Title: Mytilus galloprovincialis MGAL_10B004524 Pyruvate dehydrogenase E1 component subunit beta [A0A8B6FHZ6]

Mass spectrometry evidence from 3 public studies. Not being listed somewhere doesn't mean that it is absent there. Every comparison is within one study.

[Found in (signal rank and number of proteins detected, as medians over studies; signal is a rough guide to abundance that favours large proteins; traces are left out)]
- gill	no. 510 of 3600 (1 study)
- oocytes	no. 540 of 2700 (1 study)
- hemocytes	no. 740 of 1100 (1 study)